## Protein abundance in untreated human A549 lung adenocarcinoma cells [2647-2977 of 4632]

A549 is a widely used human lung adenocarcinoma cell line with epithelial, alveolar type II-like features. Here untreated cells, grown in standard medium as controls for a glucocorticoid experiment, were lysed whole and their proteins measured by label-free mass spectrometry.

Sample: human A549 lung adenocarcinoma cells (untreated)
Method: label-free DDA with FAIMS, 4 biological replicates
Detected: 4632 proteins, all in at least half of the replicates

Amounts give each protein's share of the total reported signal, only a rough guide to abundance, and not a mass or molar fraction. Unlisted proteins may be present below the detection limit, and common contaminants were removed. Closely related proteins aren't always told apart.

rank	gene	amount (ppm)	detected_in
2647	TMED1	21	4/4
2648	TXNDC9	21	4/4
2649	PPCS	21	4/4
2650	EIF4A2	21	4/4
2651	NDUFAF4	21	4/4
2652	POLR1D	21	4/4
2653	PYM1	21	4/4
2654	LCLAT1	21	4/4
2655	SEL1L	21	4/4
2656	CCDC22	21	4/4
2657	SH3BP4	21	4/4
2658	PAG1	21	4/4
2659	MRPL48	21	4/4
2660	ISY1	21	4/4
2661	CLN6	21	4/4
2662	GIT1	21	4/4
2663	BCL2L13	21	4/4
2664	TELO2	21	4/4
2665	MRPL9	20	4/4
2666	THUMPD1	20	4/4
2667	ABTB3	20	4/4
2668	RNASEH2B	20	4/4
2669	THOC1	20	4/4
2670	C11orf68	20	4/4
2671	MPST	20	4/4
2672	ATE1	20	4/4
2673	GTF3C3	20	4/4
2674	RAB5B	20	4/4
2675	APOO	20	4/4
2676	LTV1	20	4/4
2677	NDUFS7	20	4/4
2678	NDUFAB1	20	4/4
2679	PRKCI	20	4/4
2680	ZNF512	20	4/4
2681	PLCD3	20	4/4
2682	PCK2	20	4/4
2683	DERL1	20	4/4
2684	TAB1	20	4/4
2685	GNA13	20	4/4
2686	LRPAP1	20	4/4
2687	RAB6A	20	4/4
2688	GOLT1B	20	4/4
2689	GAR1	20	4/4
2690	GINS3	20	4/4
2691	DHCR24	20	4/4
2692	VAMP7	20	4/4
2693	NR3C1	20	4/4
2694	ALDH3B1	20	4/4
2695	CETN2	20	4/4
2696	ASAP2	20	4/4
2697	ZC3H4	20	4/4
2698	USP11	20	4/4
2699	FAHD2A	20	4/4
2700	HSBP1	20	4/4
2701	WDR46	20	4/4
2702	TYMS	20	4/4
2703	ACTA1	20	4/4
2704	RBPMS	20	4/4
2705	POLE3	20	4/4
2706	AURKB	20	4/4
2707	GNAI1	20	4/4
2708	PELO	20	4/4
2709	CDK12	20	4/4
2710	YY1	20	4/4
2711	STK38	20	4/4
2712	MRPS12	20	4/4
2713	WDFY1	20	4/4
2714	NCAPG2	20	4/4
2715	DHX37	20	4/4
2716	HMGN1	20	4/4
2717	NEDD4L	20	4/4
2718	SLC25A12	20	4/4
2719	NME3	19	4/4
2720	ACP2	19	4/4
2721	MRPL53	19	4/4
2722	BAG5	19	4/4
2723	ANAPC5	19	4/4
2724	NIPSNAP2	19	4/4
2725	AARS2	19	4/4
2726	TK1	19	4/4
2727	NUBP2	19	4/4
2728	CUL5	19	4/4
2729	FTO	19	4/4
2730	ANAPC1	19	4/4
2731	CDC123	19	4/4
2732	NPEPL1	19	4/4
2733	DYNLT1	19	4/4
2734	PUDP	19	4/4
2735	ABLIM1	19	4/4
2736	ATP13A1	19	4/4
2737	ADPRS	19	4/4
2738	SLC7A11	19	4/4
2739	EARS2	19	4/4
2740	AGRN	19	4/4
2741	DCTD	19	4/4
2742	CDK5	19	4/4
2743	ARPIN	19	4/4
2744	ATG3	19	4/4
2745	OAS3	19	4/4
2746	POMP	19	4/4
2747	CORO7	19	4/4
2748	METTL1	19	4/4
2749	LEMD3	19	4/4
2750	NRBP1	19	4/4
2751	ARHGAP18	19	4/4
2752	CTNNA2	19	4/4
2753	NME2P1	19	4/4
2754	UBA5	19	4/4
2755	FBXO21	19	4/4
2756	RPL29	19	4/4
2757	EPDR1	19	4/4
2758	ERAL1	19	4/4
2759	CLNS1A	19	4/4
2760	CUSTOS	19	4/4
2761	ASF1A	19	4/4
2762	MRPS35	19	4/4
2763	ALG1	19	4/4
2764	UTP6	19	4/4
2765	FN1	19	4/4
2766	INTS14	19	4/4
2767	PIGS	19	4/4
2768	CHRAC1	19	4/4
2769	RHOT1	19	4/4
2770	SEC24B	19	4/4
2771	PRAF2	19	4/4
2772	UBE2S	19	4/4
2773	WDR55	19	4/4
2774	MAIP1	18	4/4
2775	VPS53	18	4/4
2776	CALB2	18	4/4
2777	NGDN	18	4/4
2778	CKS2	18	4/4
2779	IGSF3	18	4/4
2780	NCOR2	18	4/4
2781	HECTD1	18	4/4
2782	MIA3	18	4/4
2783	MRPL24	18	4/4
2784	C11orf98	18	4/4
2785	CSRP2	18	4/4
2786	SH3GLB1	18	4/4
2787	CDK6	18	4/4
2788	AACS	18	4/4
2789	SPC24	18	4/4
2790	NOP14	18	4/4
2791	CASK	18	4/4
2792	CIAO2B	18	4/4
2793	POLRMT	18	4/4
2794	DIPK2A	18	4/4
2795	THOC3	18	4/4
2796	ERCC6L	18	4/4
2797	AZGP1	18	4/4
2798	AGTRAP	18	4/4
2799	PAXBP1	18	4/4
2800	TIA1	18	4/4
2801	EHBP1	18	4/4
2802	PPP2R5D	18	4/4
2803	SNX9	18	4/4
2804	GALNT7	18	4/4
2805	CDCA3	18	4/4
2806	NSUN5	18	4/4
2807	SAFB2	18	4/4
2808	MSI2	18	4/4
2809	METTL9	18	4/4
2810	TIMELESS	18	4/4
2811	SLC16A3	18	4/4
2812	LRWD1	18	4/4
2813	CARM1	18	4/4
2814	LMAN2L	18	4/4
2815	SZRD1	18	4/4
2816	MFAP1	18	4/4
2817	HCCS	18	4/4
2818	CC2D1B	18	4/4
2819	RPS6KA1	18	4/4
2820	HDHD5	18	4/4
2821	RRP15	18	4/4
2822	GNPNAT1	18	4/4
2823	MAP7D1	18	4/4
2824	BICD2	18	4/4
2825	CHMP3	18	4/4
2826	RABIF	18	4/4
2827	YTHDF2	18	4/4
2828	EDC3	18	4/4
2829	ASB9	18	4/4
2830	AXL	18	4/4
2831	SCO2	18	4/4
2832	GK	18	4/4
2833	PIK3R4	18	4/4
2834	SPAG5	18	4/4
2835	RAB35	18	4/4
2836	SPECC1	18	4/4
2837	RNASEH2C	18	4/4
2838	TBK1	18	4/4
2839	MACROH2A2	18	4/4
2840	ATP1B3	18	4/4
2841	SQLE	18	4/4
2842	PIH1D1	18	4/4
2843	WASL	17	4/4
2844	DDX41	17	4/4
2845	SVIL	17	4/4
2846	GOSR2	17	4/4
2847	UACA	17	4/4
2848	EXOSC8	17	4/4
2849	CERS2	17	4/4
2850	PPIC	17	4/4
2851	MET	17	4/4
2852	DPH2	17	4/4
2853	DHX8	17	4/4
2854	CCDC50	17	4/4
2855	PEG10	17	4/4
2856	POLR2H	17	4/4
2857	EMC3	17	4/4
2858	TNC	17	4/4
2859	TIMMDC1	17	4/4
2860	COMMD2	17	4/4
2861	RAB3B	17	4/4
2862	DNMBP	17	4/4
2863	RHPN2	17	4/4
2864	ARIH1	17	4/4
2865	EXOSC3	17	4/4
2866	MAPK14	17	4/4
2867	KIFC3	17	4/4
2868	ORC2	17	4/4
2869	PIP4K2C	17	4/4
2870	MRPL3	17	4/4
2871	RBM42	17	4/4
2872	NR2C2AP	17	4/4
2873	NEXN	17	4/4
2874	PRRC2A	17	4/4
2875	SUN2	17	4/4
2876	COPS7A	17	4/4
2877	EIF1AY	17	4/4
2878	SLC25A22	17	4/4
2879	SERPINB9	17	4/4
2880	FAF1	17	4/4
2881	TBC1D5	17	4/4
2882	STX7	17	4/4
2883	MDC1	17	4/4
2884	PUM2	17	4/4
2885	PRC1	17	4/4
2886	CYP2S1	17	4/4
2887	ARAP1	17	4/4
2888	ANXA13	17	4/4
2889	MOV10	17	4/4
2890	EML1	17	4/4
2891	TMUB1	17	4/4
2892	P3H3	17	4/4
2893	FYN	17	4/4
2894	GALNT1	17	4/4
2895	MRPL47	17	4/4
2896	HMCES	17	4/4
2897	RHOC	17	4/4
2898	ANXA8L1	17	4/4
2899	LEO1	17	4/4
2900	PPP2R5E	17	4/4
2901	VPS33A	17	4/4
2902	PPM1F	17	4/4
2903	UTRN	17	4/4
2904	UBE2G2	17	4/4
2905	SEC62	17	4/4
2906	CAVIN3	17	4/4
2907	GHITM	17	4/4
2908	OXCT1	17	4/4
2909	BRAT1	17	4/4
2910	COPS7B	17	4/4
2911	TMEM106B	17	4/4
2912	FRG1	16	4/4
2913	PIGU	16	4/4
2914	RBM15	16	4/4
2915	ITCH	16	4/4
2916	DCK	16	4/4
2917	SAP30BP	16	4/4
2918	EIPR1	16	4/4
2919	NIPBL	16	4/4
2920	SBNO1	16	4/4
2921	SUPV3L1	16	4/4
2922	SDHC	16	4/4
2923	TPX2	16	4/4
2924	GOLGA4	16	4/4
2925	YTHDC2	16	4/4
2926	CRAT	16	4/4
2927	TMED3	16	4/4
2928	IGF1R	16	4/4
2929	TSPAN15	16	4/4
2930	ALDH1A3	16	4/4
2931	TMEM70	16	4/4
2932	FN3K	16	4/4
2933	AAGAB	16	4/4
2934	PRKAG1	16	4/4
2935	IMP4	16	4/4
2936	EVPL	16	4/4
2937	ARHGEF7	16	4/4
2938	SNCA	16	4/4
2939	CISD1	16	4/4
2940	POTEF	16	4/4
2941	C12orf57	16	4/4
2942	XRCC1	16	4/4
2943	GOLPH3	16	4/4
2944	SAMD4B	16	4/4
2945	NUDCD3	16	4/4
2946	LGALS7	16	3/4
2947	SNX4	16	4/4
2948	TOLLIP	16	4/4
2949	PURA	16	4/4
2950	DHX38	16	4/4
2951	NUDT2	16	4/4
2952	GATAD2B	16	4/4
2953	SPRYD4	16	4/4
2954	MGME1	16	4/4
2955	UQCC1	16	4/4
2956	ARL6IP4	16	4/4
2957	NDUFB1	16	4/4
2958	SKP2	16	4/4
2959	ARAF	16	4/4
2960	ZC3H7B	16	4/4
2961	HEBP2	16	4/4
2962	WDR81	16	4/4
2963	NDUFA3	16	4/4
2964	ODR4	16	4/4
2965	USP13	16	4/4
2966	POLR3C	16	4/4
2967	ISOC2	16	4/4
2968	TBC1D17	16	4/4
2969	VPS45	16	4/4
2970	PGM2L1	16	4/4
2971	NAA20	16	4/4
2972	VPS50	16	4/4
2973	PCBP3	16	4/4
2974	POLR2L	16	4/4
2975	UBE2T	16	4/4
2976	DAGLB	15	4/4
2977	UNK	15	4/4